**Homo sapiens BTF3 (Transcription factor BTF3) (entries 1 to 272 of 1090)**

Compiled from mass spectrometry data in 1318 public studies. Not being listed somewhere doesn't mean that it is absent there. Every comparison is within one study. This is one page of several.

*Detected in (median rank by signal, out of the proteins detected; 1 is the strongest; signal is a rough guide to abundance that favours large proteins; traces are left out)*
SCaBER cells — rank 65 of 5400 (1 study)
QBI-293 cells — rank 90 of 7000 (1 study)
hematopoietic stem cells — rank 73 of 3500 (1 study)
MUTZ-3 cells — rank 110 of 4200 (1 study)
Huh7 xenograft tumor (Homo sapiens with Mus musculus) — rank 160 of 4400 (1 study)
Flp-In 293 cells — rank 220 of 7700 (1 study)
ChiPS4 cells — rank 160 of 3900 (1 study)
imBMEP-A cells — rank 160 of 3500 (1 study)
LNCaP AI cells — rank 240 of 6700 (1 study)
HEK293 Flp-In cells — rank 280 of 8400 (1 study)
SK-MEL-147 cells — rank 280 of 8000 (1 study)
lymphoma cell lines — rank 310 of 9100 (1 study)
BLM cells — rank 290 of 7700 (1 study)
SQ20B cells — rank 190 of 3200 (1 study)
SK-MEL-239 cells — rank 240 of 4700 (1 study)
WPMY-1 cells — rank 190 of 3100 (1 study)
LM3 cells — rank 250 of 5300 (1 study)
epithelial cells — rank 210 of 2900 (1 study)
A549-ACE2 cells (Homo sapiens with Severe acute respiratory syndrome-related coronavirus) — rank 300 of 5700 (1 study)
A549-ACE2 cells — rank 300 of 5700 (3 studies, 290 to 780)
OVCAR-8 cells — rank 310 of 6000 (3 studies, 210 to 450)
KM12C cells — rank 330 of 6800 (1 study)
JSQ-3 cells — rank 230 of 3300 (1 study)
AMO-1 cells — rank 260 of 3900 (2 studies, 210 to 310)
MAST109 cells — rank 380 of 8700 (1 study)
SCC-25 cells — rank 240 of 3300 (1 study)
Mast97 cells — rank 400 of 8700 (1 study)
skin organoid epidermis — rank 370 of 7100 (1 study)
luminal progenitor cells — rank 340 of 5800 (1 study)
hepatic progenitor cells — rank 260 of 3400 (1 study)
Huh-7 Lunet cells — rank 230 of 2700 (1 study)
urothelial cells — rank 390 of 7500 (1 study)
HMEC-1 cells — rank 260 of 3300 (1 study)
PANC-1 and stellate cell co-culture — rank 210 of 2200 (1 study)
urothelial cells (Homo sapiens with BK polyomavirus) — rank 400 of 7500 (1 study)
Ramos cells — rank 310 of 4500 (5 studies, 230 to 410)
A549-ACE2 cells (Homo sapiens with Severe acute respiratory syndrome coronavirus 2) — rank 340 of 5700 (3 studies, 320 to 990)
OCI-AML5 cells — rank 360 of 5900 (1 study)
SW1463 cells — rank 450 of 8600 (1 study)
HSC-6 cells — rank 280 of 3200 (1 study)
HEK293T cells (Homo sapiens with Severe acute respiratory syndrome coronavirus 2) — rank 350 of 5200 (1 study)
Patu-T cells — rank 260 of 2800 (1 study)
chorionic villus — rank 130 of 680 (1 study)
SK-N-BE(2)-C cells — rank 350 of 4700 (1 study)
SUM159PT cells — rank 380 of 5500 (5 studies, 93 to 590)
B-ALL cells — rank 220 of 1800 (1 study)
SU.86.86 cells — rank 450 of 7900 (1 study)
1321N1 cells — rank 530 of 11000 (1 study)
HMy2.C1R cells — rank 450 of 7700 (1 study)
A375 cells — rank 390 of 5600 (16 studies, middle half 300 to 880)
KCNR cells — rank 480 of 8700 (1 study)
GP2d cells — rank 420 of 6200 (1 study)
A1847 cells — rank 360 of 4400 (1 study)
WM-266-4 cells — rank 270 of 2500 (1 study)
KM12SM cells — rank 450 of 6700 (1 study)
Ewing sarcoma cells — rank 480 of 7300 (1 study)
KBM-7 cells — rank 480 of 7500 (1 study)
143B cells — rank 380 of 4500 (1 study)
SIG-M5 cells — rank 430 of 5800 (1 study)
trophectoderm stem cells — rank 310 of 3000 (1 study)
HT-1080 cells — rank 400 of 5000 (5 studies, 110 to 1000)
H1975 cells — rank 310 of 3000 (1 study)
renal proximal tubular epithelial cells — rank 490 of 7500 (1 study)
renal proximal tubular epithelial cells (Homo sapiens with BK polyomavirus) — rank 500 of 7500 (1 study)
BeWo b30 cells — rank 370 of 4000 (1 study)
JJN-3 cells — rank 540 of 8400 (1 study)
SCC61 cells — rank 340 of 3300 (1 study)
pericytes (Homo sapiens with Severe acute respiratory syndrome coronavirus 2) — rank 480 of 6500 (1 study)
SK-MEL-2 cells — rank 490 of 6600 (1 study)
OCI-AML2 cells — rank 470 of 6100 (1 study)
SK-BR-3 cells — rank 450 of 5600 (3 studies, 320 to 860)
SW620 cells — rank 430 of 5000 (6 studies, 210 to 620)
MKN cells — rank 290 of 2200 (1 study)
PLB-985 cells — rank 470 of 5900 (1 study)
MDA-MB-436 cells — rank 250 of 1600 (1 study)
HGEK-16 gingival keratinocytes (Homo sapiens with Aggregatibacter aphrophilus with Aggregatibacter actinomycetemcomitans) — rank 360 of 3300 (1 study)
NALM-6 cells — rank 570 of 8100 (1 study)
NT2 cells — rank 490 of 6100 (2 studies, 210 to 770)
SU-DIPGXIII cells — rank 320 of 2600 (1 study)
HAP1 cells — rank 530 of 7000 (12 studies, middle half 380 to 650)
A549 cells (Homo sapiens with Influenza B virus) — rank 470 of 5300 (1 study)
WM239A cells — rank 540 of 7200 (1 study)
OV81.2 cells — rank 540 of 7200 (1 study)
A431/CCKBR cells — rank 380 of 3500 (1 study)
Caco-2 cells — rank 430 of 4500 (7 studies, 51 to 3600)
HFE145 cells — rank 320 of 2400 (1 study)
prostate cancer cells — rank 550 of 7100 (3 studies, 250 to 1900)
MDA-MB-231-LM2 cells — rank 490 of 5600 (1 study)
lung microvascular endothelial cells — rank 450 of 4600 (1 study)
pericytes (Homo sapiens with Human immunodeficiency virus 1 with Severe acute respiratory syndrome coronavirus 2) — rank 530 of 6500 (1 study)
HBEC3-KT cells — rank 450 of 4600 (1 study)
RCC4 cells — rank 530 of 6300 (1 study)
RPE1 cells — rank 360 of 3000 (6 studies, 290 to 660)
OCI-AML3 cells — rank 480 of 5100 (2 studies, 320 to 630)
NCI-H2030 cells — rank 500 of 5600 (2 studies, 360 to 650)
ACHN cells — rank 390 of 3400 (1 study)
OCI cells — rank 360 of 2900 (1 study)
hepatocyte-like cells — rank 380 of 3300 (1 study)
inner foreskin — rank 160 of 580 (1 study)
NUGC cells — rank 320 of 2200 (1 study)
CCRF-CEM cells — rank 410 of 3600 (1 study)
Jurkat cells — rank 510 of 5600 (19 studies, middle half 310 to 740)
Mono-Mac-6 cells — rank 530 of 6000 (1 study)
HFFF-TERT fibroblasts (Homo sapiens with human cytomegalovirus) — rank 520 of 5800 (1 study)
BEAS-2B cells — rank 350 of 2500 (3 studies, 280 to 480)
adipose-derived stem cells — rank 380 of 3100 (1 study)
TIG-3 cells — rank 570 of 6700 (1 study)
MOLT-16 cells — rank 400 of 3400 (1 study)
LS1034 cells — rank 620 of 7900 (1 study)
LPS141 cells — rank 570 of 6600 (1 study)
HEK293T cells — rank 490 of 4900 (47 studies, middle half 310 to 750)
outer foreskin — rank 170 of 600 (1 study)
NCI-H1975 cells — rank 520 of 5500 (2 studies, 360 to 680)
iPSC-derived cardiomyocyte differentiation culture — rank 470 of 4400 (1 study)
pluripotent stem cells — rank 530 of 5600 (1 study)
A549 cells (Homo sapiens with Severe acute respiratory syndrome coronavirus 2) — rank 450 of 4100 (4 studies, 410 to 1000)
NCI-H1650 cells — rank 410 of 3300 (1 study)
HCT116 cells — rank 510 of 5100 (34 studies, middle half 290 to 770)
pancreatic cancer cell lines — rank 420 of 3500 (1 study)
T-REx-293 cells — rank 600 of 7100 (2 studies, 370 to 830)
HFE cells — rank 290 of 1700 (1 study)
OPM-2 cells — rank 650 of 8100 (1 study)
GSC456 glioblastoma stem cells — rank 600 of 7000 (1 study)
LS174T cells — rank 500 of 4700 (2 studies, 360 to 630)
SeAx cells — rank 430 of 3500 (1 study)
pancreatic cancer cells — rank 610 of 7000 (2 studies, 580 to 630)
RKO cells — rank 530 of 5200 (9 studies, middle half 340 to 560)
IMR-90 cells — rank 630 of 7500 (1 study)
H9 embryonic stem cells — rank 490 of 4600 (1 study)
microglia — rank 620 of 7200 (1 study)
stratum corneum — rank 430 of 3500 (1 study)
H1944 cells — rank 380 of 2700 (1 study)
T-ALL cells — rank 510 of 4800 (2 studies, 430 to 580)
HK-2 cells — rank 500 of 4600 (2 studies, 460 to 540)
HT-29 cells — rank 630 of 7100 (6 studies, 130 to 1500)
U1 cells (Homo sapiens with Human immunodeficiency virus 1) — rank 600 of 6400 (1 study)
A549 cells (Homo sapiens with Human adenovirus C serotype 5) — rank 560 of 5600 (1 study)
HEK293A cells — rank 500 of 4400 (1 study)
SUIT-2.028 cells — rank 320 of 1700 (1 study)
293T cells (Homo sapiens with Severe acute respiratory syndrome coronavirus 2) — rank 660 of 7600 (1 study)
LP-1 cells — rank 690 of 8100 (1 study)
SW480 cells — rank 620 of 6500 (9 studies, middle half 320 to 1300)
cultured breast cell line — rank 640 of 6900 (1 study)
bronchial epithelial cells (Homo sapiens with Severe acute respiratory syndrome-related coronavirus) — rank 570 of 5400 (1 study)
HPNE cells — rank 550 of 4900 (1 study)
hTERT RPE-1 cells — rank 660 of 7100 (3 studies, 370 to 1800)
mammary epithelial and breast cancer cell lines — rank 510 of 4300 (1 study)
KG-1a cells — rank 610 of 6000 (1 study)
KG-1 cells — rank 610 of 6000 (1 study)
OVCAR-3 cells — rank 680 of 7300 (3 studies, 470 to 1200)
bronchial epithelial cells (Homo sapiens with Severe acute respiratory syndrome coronavirus 2) — rank 580 of 5400 (1 study)
SKOV3-IP1 cells — rank 630 of 6300 (1 study)
metastatic pancreatic ductal adenocarcinoma tumor — rank 670 of 7000 (1 study)
Panc-1 cells — rank 600 of 5600 (8 studies, middle half 520 to 670)
NCI-H929 cells — rank 740 of 8500 (1 study)
H4 cells — rank 580 of 5100 (1 study)
H460 cells — rank 560 of 4800 (2 studies, 320 to 790)
ECRF24 cells — rank 470 of 3300 (1 study)
colon cancer cells — rank 640 of 6100 (1 study)
HMC3 cells — rank 740 of 8100 (2 studies, 610 to 870)
MelJuSo cells — rank 590 of 5000 (2 studies, 120 to 1100)
MDA-MB-415 cells — rank 530 of 4000 (1 study)
U937 cells — rank 630 of 5800 (5 studies, 440 to 910)
Huh1 cells — rank 640 of 5900 (2 studies, 540 to 740)
hTERT-BJ-5ta fibroblasts — rank 400 of 2300 (1 study)
CHME3 cells — rank 510 of 3800 (1 study)
patient-derived glioblastoma cells — rank 540 of 4100 (1 study)
UT-7 cells — rank 640 of 5900 (1 study)
K562 cells — rank 650 of 6000 (22 studies, middle half 360 to 950)
HUVEC — rank 660 of 6000 (7 studies, 360 to 1400)
HFFF-TERT fibroblasts (Homo sapiens with Vaccinia virus) — rank 700 of 6900 (2 studies, 600 to 800)
bone marrow reticulocytes — rank 350 of 1700 (1 study)
Huh7 cells (Homo sapiens with Zika virus) — rank 360 of 1800 (1 study)
HGEK-16 gingival keratinocytes (Homo sapiens with Aggregatibacter aphrophilus) — rank 490 of 3300 (1 study)
HUVEC-CS cells — rank 660 of 5900 (1 study)
MOLT-4 cells — rank 640 of 5600 (2 studies, 380 to 900)
ML-2 cells — rank 660 of 5800 (1 study)
blastocyst — rank 660 of 5800 (1 study)
HEL92.1.7 cells — rank 660 of 5800 (1 study)
ovarian clear cell carcinoma cells — rank 680 of 6100 (1 study)
hESC-derived organoids — rank 730 of 7200 (1 study)
MKN45 cells — rank 430 of 2400 (1 study)
293T cells — rank 640 of 5400 (2 studies, 600 to 680)
low-grade serous ovarian carcinoma cell lines — rank 650 of 5500 (1 study)
PL-21 cells — rank 660 of 5700 (1 study)
DLD-1 cells — rank 570 of 4200 (8 studies, middle half 530 to 640)
DU145 cells — rank 700 of 6200 (2 studies, 680 to 720)
1BR3-hTERT cells — rank 760 of 7400 (1 study)
HFFF-TERT fibroblasts — rank 740 of 6900 (2 studies, 680 to 790)
C1R cells — rank 420 of 2200 (1 study)
SK-N-BE(2) cells — rank 720 of 6600 (2 studies, 580 to 870)
LUHMES cells — rank 610 of 4700 (2 studies, 390 to 830)
SD-1 cells — rank 680 of 5700 (1 study)
SUIT-2 cells — rank 430 of 2300 (2 studies, 410 to 450)
prostate cancer organoids — rank 760 of 7100 (1 study)
induced pluripotent stem cells — rank 750 of 7000 (20 studies, middle half 490 to 1000)
H1792 cells — rank 480 of 2900 (1 study)
MO3.13 cells — rank 400 of 2000 (3 studies, 180 to 1500)
HPDE cells — rank 460 of 2500 (1 study)
SH-SY5Y cells — rank 770 of 7300 (14 studies, middle half 510 to 1100)
BxPC-3 cells — rank 520 of 3300 (3 studies, 520 to 720)
trophectoderm-like cells — rank 840 of 8600 (1 study)
MRC-5 cells (Homo sapiens with Simian adenovirus Y25 with Severe acute respiratory syndrome coronavirus 2) — rank 700 of 5900 (1 study)
Huh7 cells (Homo sapiens with Poliovirus) — rank 380 of 1800 (1 study)
P12-ICHIKAWA cells — rank 530 of 3300 (1 study)
H4 neuroglioma cells — rank 540 of 3500 (1 study)
iPS cells — rank 530 of 3400 (5 studies, 370 to 800)
A431 cells — rank 720 of 6200 (4 studies, 270 to 1400)
N/TERT keratinocytes — rank 630 of 4700 (1 study)
bronchial epithelial cells — rank 560 of 3700 (3 studies, 450 to 630)
IMR-32 cells — rank 520 of 3200 (1 study)
HEK293 cells — rank 670 of 5300 (54 studies, middle half 420 to 840)
HCT-15 cells — rank 710 of 5900 (2 studies, 580 to 840)
activated CD4+ T cells — rank 540 of 3400 (1 study)
NCI-H1568 cells — rank 790 of 7200 (1 study)
HGEK-16 gingival keratinocytes — rank 520 of 3100 (1 study)
Caki-1 cells — rank 440 of 2200 (3 studies, 140 to 440)
MM6 cells — rank 720 of 5900 (1 study)
OCI-Ly1 cells — rank 840 of 7900 (1 study)
A673 cells — rank 730 of 5900 (2 studies, 520 to 930)
MV4-11 cells — rank 780 of 6700 (5 studies, 170 to 1500)
H226 cells — rank 530 of 3100 (1 study)
SK-MEL-28 cells — rank 800 of 7000 (2 studies, 600 to 990)
ERα-CALUX cells — rank 660 of 4700 (1 study)
EOL-1 cells — rank 730 of 5900 (1 study)
TT cells — rank 870 of 8100 (1 study)
HSB-2 cells — rank 560 of 3300 (1 study)
MCF10A cells — rank 570 of 3400 (11 studies, middle half 410 to 670)
SiHa cells (Homo sapiens with Human papillomavirus type 16) — rank 610 of 3900 (1 study)
myotubes — rank 580 of 3500 (2 studies, 470 to 680)
SKM-1 cells — rank 760 of 6000 (1 study)
OSU-CLL cells — rank 280 of 840 (1 study)
neural progenitor cells — rank 790 of 6500 (4 studies, 620 to 950)
VCaP cells — rank 780 of 6300 (2 studies, 390 to 1200)
EGI-1 cells — rank 750 of 5800 (1 study)
MIA PaCa-2 cells — rank 700 of 5100 (13 studies, middle half 540 to 880)
OMM2.5 cells — rank 570 of 3400 (1 study)
VL-17A cells — rank 770 of 6100 (1 study)
Caki-2 cells — rank 570 of 3300 (1 study)
olfactory neuroepithelial cells — rank 540 of 2900 (1 study)
embryonic stem cells — rank 840 of 7100 (6 studies, 250 to 1700)
dental pulp stem cells — rank 660 of 4400 (1 study)
MRC-5 cells — rank 690 of 4700 (2 studies, 550 to 820)
DAOY cells — rank 770 of 5900 (2 studies, 740 to 800)
SK-N-BE(2) cells (Homo sapiens with Human alphaherpesvirus 3) — rank 750 of 5600 (1 study)
JeKo-1 cells — rank 740 of 5500 (1 study)
LX-2 cells — rank 860 of 7300 (2 studies, 760 to 960)
Ewing sarcoma xenograft tumors (Homo sapiens with Mus musculus) — rank 750 of 5600 (1 study)
keratinocytes — rank 650 of 4100 (6 studies, 150 to 800)
COR-L24 cells — rank 930 of 8500 (1 study)
MCF7 cells — rank 660 of 4200 (35 studies, middle half 460 to 960)
A549 cells — rank 800 of 6200 (32 studies, middle half 550 to 990)
KM12 cells — rank 760 of 5500 (2 studies, 600 to 900)
HFF-1 cells (Homo sapiens with Monkeypox virus) — rank 560 of 3000 (1 study)
mature monocyte-derived dendritic cells (Homo sapiens with human herpesvirus 1) — rank 630 of 3800 (1 study)
LOUCY cells — rank 620 of 3600 (1 study)
DKFZ-BT40 cells — rank 770 of 5600 (1 study)
HFF-1 cells — rank 710 of 4700 (4 studies, 350 to 1000)
PEER cells — rank 600 of 3400 (1 study)
cultured cancer cells — rank 940 of 8300 (1 study)
AC16 cells — rank 830 of 6500 (2 studies, 260 to 1400)
LS180 cells — rank 1100 of 11000 (1 study)
U2OS cells — rank 720 of 4800 (20 studies, middle half 510 to 1000)
gastric cancer cell lines — rank 900 of 7500 (1 study)
CD34+ hematopoietic stem/progenitor cells — rank 870 of 7000 (1 study)
MDA-MB-468 cells — rank 780 of 5600 (5 studies, 700 to 940)
iPSC-derived myoblasts — rank 790 of 5700 (1 study)
H1688 cells — rank 490 of 2200 (1 study)
RS4;11 cells — rank 810 of 5800 (1 study)
giant cell tumor of bone cells — rank 890 of 7000 (1 study)
iPSC-derived endothelial cells — rank 870 of 6700 (1 study)
NT2-D1 cells — rank 760 of 4800 (1 study)